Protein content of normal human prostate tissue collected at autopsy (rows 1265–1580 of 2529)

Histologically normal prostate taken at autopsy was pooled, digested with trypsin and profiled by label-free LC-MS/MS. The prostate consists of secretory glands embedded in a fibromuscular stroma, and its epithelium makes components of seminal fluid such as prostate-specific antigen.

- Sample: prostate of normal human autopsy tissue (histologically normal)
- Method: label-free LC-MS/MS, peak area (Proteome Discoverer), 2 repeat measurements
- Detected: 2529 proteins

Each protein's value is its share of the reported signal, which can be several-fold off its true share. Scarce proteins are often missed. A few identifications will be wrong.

| rank | gene | share (ppm) |
| --- | --- | --- |
| 1265 | TMX1 | 45 |
| 1266 | LRRC59 | 45 |
| 1267 | MOB1B | 45 |
| 1268 | ACY1 | 45 |
| 1269 | SSR1 | 45 |
| 1270 | GGT5 | 45 |
| 1271 | REXO2 | 44 |
| 1272 | ACTR1A | 44 |
| 1273 | UBE2O | 44 |
| 1274 | ANXA11 | 44 |
| 1275 | RAB6A | 44 |
| 1276 | PLTP | 44 |
| 1277 | SF3B1 | 44 |
| 1278 | F9 | 44 |
| 1279 | DLG2 | 44 |
| 1280 | DLG1 | 44 |
| 1281 | PROS1 | 44 |
| 1282 | LAMA5 | 44 |
| 1283 | DYNC1I2 | 43 |
| 1284 | PPP2CB | 43 |
| 1285 | SF3B3 | 43 |
| 1286 | EIF3J | 43 |
| 1287 | FBP1 | 43 |
| 1288 | PFAS | 43 |
| 1289 | DYNLRB1 | 43 |
| 1290 | EFR3A | 43 |
| 1291 | ERO1A | 43 |
| 1292 | PPP3CC | 43 |
| 1293 | IMPDH2 | 42 |
| 1294 | GNA11 | 42 |
| 1295 | COL4A3 | 42 |
| 1296 | SERPINA6 | 42 |
| 1297 | PRKDC | 42 |
| 1298 | NID2 | 42 |
| 1299 | AQP1 | 42 |
| 1300 | DIABLO | 42 |
| 1301 | NDUFA9 | 42 |
| 1302 | ARPC1A | 42 |
| 1303 | SERPINB5 | 42 |
| 1304 | ARRDC1 | 42 |
| 1305 | GPS1 | 42 |
| 1306 | NAPB | 42 |
| 1307 | EIF3B | 42 |
| 1308 | SPOCK1 | 42 |
| 1309 | MYOF | 42 |
| 1310 | LYPLA1 | 42 |
| 1311 | FBLN2 | 41 |
| 1312 | CIB1 | 41 |
| 1313 | RPS27 | 41 |
| 1314 | F12 | 41 |
| 1315 | PRPSAP2 | 41 |
| 1316 | THSD4 | 41 |
| 1317 | SCFD1 | 41 |
| 1318 | ABRACL | 41 |
| 1319 | SDCBP | 41 |
| 1320 | SUMF2 | 41 |
| 1321 | DAZAP1 | 41 |
| 1322 | STRBP | 41 |
| 1323 | AARS1 | 41 |
| 1324 | PSMB9 | 41 |
| 1325 | XRCC5 | 41 |
| 1326 | DDX6 | 40 |
| 1327 | PPP2CA | 40 |
| 1328 | PA2G4 | 40 |
| 1329 | PSMD6 | 40 |
| 1330 | CTNNB1 | 40 |
| 1331 | HRAS | 40 |
| 1332 | PSMD3 | 40 |
| 1333 | NAE1 | 40 |
| 1334 | CUL3 | 40 |
| 1335 | NDUFV2 | 40 |
| 1336 | PGRMC2 | 40 |
| 1337 | KIAA2012 | 40 |
| 1338 | GSPT1 | 40 |
| 1339 | ELAPOR1 | 40 |
| 1340 | SSR4 | 40 |
| 1341 | SGSH | 40 |
| 1342 | DNAJC5 | 39 |
| 1343 | PFKP | 39 |
| 1344 | COX6B1 | 39 |
| 1345 | RPS17 | 39 |
| 1346 | UBA2 | 39 |
| 1347 | NPNT | 39 |
| 1348 | CTNND1 | 39 |
| 1349 | MLEC | 39 |
| 1350 | PTPRS | 39 |
| 1351 | FAU | 39 |
| 1352 | DNASE2 | 39 |
| 1353 | SNX5 | 39 |
| 1354 | NDUFA10 | 38 |
| 1355 | PRMT1 | 38 |
| 1356 | NARS1 | 38 |
| 1357 | TTC28 | 38 |
| 1358 | AP2A1 | 38 |
| 1359 | IDI1 | 38 |
| 1360 | DDI2 | 38 |
| 1361 | KPNB1 | 38 |
| 1362 | TARDBP | 38 |
| 1363 | ENDOD1 | 38 |
| 1364 | PSMB7 | 38 |
| 1365 | PACSIN2 | 38 |
| 1366 | RPS16 | 38 |
| 1367 | GALT | 38 |
| 1368 | SNRPD3 | 38 |
| 1369 | COL4A2 | 38 |
| 1370 | SCAMP2 | 38 |
| 1371 | AHCYL1 | 38 |
| 1372 | AHCYL2 | 38 |
| 1373 | FKBP2 | 38 |
| 1374 | CRISPLD1 | 38 |
| 1375 | PAXX | 38 |
| 1376 | ATP2B4 | 37 |
| 1377 | ATP6V1B2 | 37 |
| 1378 | LTBP4 | 37 |
| 1379 | RPS6 | 37 |
| 1380 | LIN7C | 37 |
| 1381 | CTSH | 37 |
| 1382 | NSF | 37 |
| 1383 | LRP1 | 37 |
| 1384 | DCTN1 | 37 |
| 1385 | ARFGAP3 | 37 |
| 1386 | CYFIP1 | 37 |
| 1387 | EIF2S2 | 37 |
| 1388 | PNP | 37 |
| 1389 | MAPT | 37 |
| 1390 | GNAQ | 37 |
| 1391 | TXN2 | 37 |
| 1392 | NONO | 37 |
| 1393 | COPA | 37 |
| 1394 | TPD52L2 | 37 |
| 1395 | ADD3 | 37 |
| 1396 | PPP2R5A | 36 |
| 1397 | VARS1 | 36 |
| 1398 | DNM2 | 36 |
| 1399 | PBDC1 | 36 |
| 1400 | DUT | 36 |
| 1401 | TUBAL3 | 36 |
| 1402 | SNAP23 | 36 |
| 1403 | NT5C | 36 |
| 1404 | CIRBP | 36 |
| 1405 | BST1 | 36 |
| 1406 | TSTD1 | 36 |
| 1407 | LMTK2 | 36 |
| 1408 | SUCLG2 | 36 |
| 1409 | CRKL | 36 |
| 1410 | USP5 | 36 |
| 1411 | RPA3 | 36 |
| 1412 | AP2A2 | 36 |
| 1413 | CPNE4 | 36 |
| 1414 | PARP1 | 36 |
| 1415 | DDX17 | 36 |
| 1416 | GMPR | 35 |
| 1417 | ME2 | 35 |
| 1418 | GP2 | 35 |
| 1419 | ALDH3A2 | 35 |
| 1420 | APEX1 | 35 |
| 1421 | SNRPD1 | 35 |
| 1422 | SPOCD1 | 35 |
| 1423 | MCTS1 | 35 |
| 1424 | NEGR1 | 35 |
| 1425 | NPC2 | 35 |
| 1426 | NPLOC4 | 35 |
| 1427 | MGST1 | 35 |
| 1428 | LIMS2 | 35 |
| 1429 | LYPD3 | 34 |
| 1430 | SRSF2 | 34 |
| 1431 | PYCARD | 34 |
| 1432 | RPS10 | 34 |
| 1433 | LSAMP | 34 |
| 1434 | RDH12 | 34 |
| 1435 | DNM3 | 34 |
| 1436 | NDUFS3 | 34 |
| 1437 | RALYL | 34 |
| 1438 | MYCBP | 34 |
| 1439 | BCL2L13 | 34 |
| 1440 | PCOLCE | 34 |
| 1441 | UQCRQ | 34 |
| 1442 | RALA | 34 |
| 1443 | EIF3F | 34 |
| 1444 | SDHA | 34 |
| 1445 | GNG2 | 34 |
| 1446 | CAPNS2 | 34 |
| 1447 | WFDC2 | 34 |
| 1448 | CFI | 34 |
| 1449 | SMOC1 | 34 |
| 1450 | SNX1 | 34 |
| 1451 | SERPINB8 | 34 |
| 1452 | HNRNPH3 | 34 |
| 1453 | MFAP1 | 33 |
| 1454 | SEC61A1 | 33 |
| 1455 | LAP3 | 33 |
| 1456 | SERPINF2 | 33 |
| 1457 | GNPNAT1 | 33 |
| 1458 | EPCAM | 33 |
| 1459 | SNRPA | 33 |
| 1460 | ISLR | 33 |
| 1461 | CSRP2 | 33 |
| 1462 | NT5C2 | 33 |
| 1463 | BAG2 | 33 |
| 1464 | G6PD | 33 |
| 1465 | FNTA | 33 |
| 1466 | FOLH1 | 33 |
| 1467 | BCAS1 | 33 |
| 1468 | BCAM | 33 |
| 1469 | SRSF11 | 33 |
| 1470 | ENTPD1 | 33 |
| 1471 | COL4A1 | 33 |
| 1472 | CPD | 33 |
| 1473 | PSMD5 | 33 |
| 1474 | MOGS | 32 |
| 1475 | DDX3X | 32 |
| 1476 | EIF4G1 | 32 |
| 1477 | SH3BGRL3 | 32 |
| 1478 | OPA1 | 32 |
| 1479 | CUL5 | 32 |
| 1480 | SAFB2 | 32 |
| 1481 | PTGES3 | 32 |
| 1482 | SERPINB6 | 32 |
| 1483 | SEC24C | 32 |
| 1484 | NUDT5 | 32 |
| 1485 | GRB2 | 32 |
| 1486 | DEK | 32 |
| 1487 | MARCKSL1 | 32 |
| 1488 | NPTN | 32 |
| 1489 | PPP5C | 32 |
| 1490 | NADK2 | 32 |
| 1491 | PSMD7 | 32 |
| 1492 | TGOLN2 | 31 |
| 1493 | THBS1 | 31 |
| 1494 | NECAP1 | 31 |
| 1495 | PTGFRN | 31 |
| 1496 | ATP2B3 | 31 |
| 1497 | ATP2B2 | 31 |
| 1498 | COPS8 | 31 |
| 1499 | RPL35A | 31 |
| 1500 | TMEM33 | 31 |
| 1501 | ALAD | 31 |
| 1502 | NAPG | 31 |
| 1503 | PDLIM5 | 31 |
| 1504 | BROX | 31 |
| 1505 | GMPR2 | 31 |
| 1506 | DOP1B | 31 |
| 1507 | FAM120A | 31 |
| 1508 | EIF3E | 31 |
| 1509 | CD46 | 31 |
| 1510 | APIP | 31 |
| 1511 | ADPRS | 30 |
| 1512 | IDH3G | 30 |
| 1513 | CYB5R1 | 30 |
| 1514 | SAR1B | 30 |
| 1515 | SBDS | 30 |
| 1516 | FKBP5 | 30 |
| 1517 | RAB4A | 30 |
| 1518 | LAMTOR2 | 30 |
| 1519 | PTPN11 | 30 |
| 1520 | PDHA1 | 30 |
| 1521 | LMAN2 | 30 |
| 1522 | CNTN1 | 30 |
| 1523 | EIF3L | 30 |
| 1524 | ACADM | 30 |
| 1525 | VPS29 | 30 |
| 1526 | VPS13C | 30 |
| 1527 | GGH | 30 |
| 1528 | SF3A1 | 30 |
| 1529 | HCFC1 | 29 |
| 1530 | C6 | 29 |
| 1531 | ELANE | 29 |
| 1532 | CTSS | 29 |
| 1533 | GFUS | 29 |
| 1534 | PCCA | 29 |
| 1535 | SHTN1 | 29 |
| 1536 | CCAR2 | 29 |
| 1537 | SLC25A11 | 29 |
| 1538 | SAFB | 29 |
| 1539 | USP7 | 29 |
| 1540 | CRK | 29 |
| 1541 | IGHV3-72 | 29 |
| 1542 | FCGBP | 29 |
| 1543 | PDGFRA | 29 |
| 1544 | KIT | 29 |
| 1545 | PDGFRB | 29 |
| 1546 | CD2AP | 29 |
| 1547 | BAG3 | 29 |
| 1548 | NEXN | 29 |
| 1549 | PRPSAP1 | 29 |
| 1550 | DBNL | 29 |
| 1551 | PTTG1IP | 28 |
| 1552 | C11orf96 | 28 |
| 1553 | TCOF1 | 28 |
| 1554 | AKAP7 | 28 |
| 1555 | AP3B1 | 28 |
| 1556 | MARS1 | 28 |
| 1557 | UQCR10 | 28 |
| 1558 | ROCK1 | 28 |
| 1559 | AMPD2 | 28 |
| 1560 | LIPA | 28 |
| 1561 | BAIAP2 | 28 |
| 1562 | RAB23 | 28 |
| 1563 | FARP1 | 28 |
| 1564 | HIBCH | 28 |
| 1565 | TSG101 | 28 |
| 1566 | LAMTOR3 | 28 |
| 1567 | ZG16B | 27 |
| 1568 | RABGGTA | 27 |
| 1569 | SEC14L2 | 27 |
| 1570 | ME1 | 27 |
| 1571 | TRA2B | 27 |
| 1572 | ECI1 | 27 |
| 1573 | ATP2B1 | 27 |
| 1574 | NDRG2 | 27 |
| 1575 | DHX15 | 27 |
| 1576 | TOM1L2 | 27 |
| 1577 | C4BPA | 27 |
| 1578 | PSMD13 | 27 |
| 1579 | ADISSP | 27 |
| 1580 | IST1 | 27 |